**Dmel\CG2233, GH20802p, Drosophila melanogaster [Q9W3L4]**

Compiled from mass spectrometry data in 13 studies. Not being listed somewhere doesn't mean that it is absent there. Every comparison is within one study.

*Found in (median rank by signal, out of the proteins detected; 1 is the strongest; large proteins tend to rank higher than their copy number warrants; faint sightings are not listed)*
- prepupa	rank 160 of 6900 (1 study)
- flight muscle	rank 220 of 2200 (1 study)
- larva	rank 500 of 5100 (2 studies, 370 to 630)
- whole body	rank 510 of 4300 (2 studies, 250 to 770)
- female reproductive tract	rank 390 of 1700 (1 study)
- head	rank 930 of 5300 (3 studies, 900 to 1500)
- testis	rank 1200 of 5700 (1 study)
- trachea	rank 430 of 700 (1 study)
- midgut	rank 1600 of 2400 (1 study)

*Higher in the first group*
- POLγ exonuclease-deficient mtDNA mutator vs tamas wild-type control — whole third instar Drosophila melanogaster larvae — 1.5-fold (n=4)

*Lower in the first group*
- salm knockdown vs wild type — indirect flight muscles of adult Drosophila melanogaster — 1.5-fold (n=2)
- heterozygous atg2 mutation vs mtDNA mutator alone — whole third instar Drosophila melanogaster larvae — 1.8-fold (n=4)
- germ-free vs conventionally reared — whole Drosophila melanogaster flies — 2.3-fold (n=3)

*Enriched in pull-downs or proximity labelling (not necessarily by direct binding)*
- Golgi Mgat2-TurboID vs cytosolic V5-TurboID labeling — NeutrAvidin pull-downs of biotinylated proteins from fat body of Drosophila melanogaster larvae 6 h after wing imaginal disc ablation — 67-fold (n=3)
- ER BirA*G3-ER vs cytosolic V5-TurboID labeling — NeutrAvidin pull-downs of biotinylated proteins from fat body of Drosophila melanogaster larvae 6 h after wing imaginal disc ablation — 31-fold (n=3)
- Golgi Mgat2-TurboID vs lacZ without TurboID — NeutrAvidin pull-downs of biotinylated proteins from fat body of Drosophila melanogaster larvae 6 h after wing imaginal disc ablation — 22-fold (n=3)
- Golgi Mgat2-TurboID vs cytosolic V5-TurboID labeling — NeutrAvidin pull-downs of biotinylated proteins from fat body of Drosophila melanogaster larvae 0 h after wing imaginal disc ablation — 220-fold (n=3); this study has 4 more such comparisons
- Golgi Mgat2-TurboID vs lacZ control without TurboID — biotinylated proteins pulled down from larval hemolymph of Drosophila melanogaster expressing a biotin ligase in the fat body — 190-fold (n=3)
- Golgi Mgat2-TurboID vs cytosolic V5-TurboID — biotinylated proteins pulled down from larval hemolymph of Drosophila melanogaster expressing a biotin ligase in the fat body — 210-fold (n=3)
- ER BirA*G3-ER vs lacZ control without TurboID — biotinylated proteins pulled down from larval hemolymph of Drosophila melanogaster expressing a biotin ligase in the fat body — 22-fold (n=3)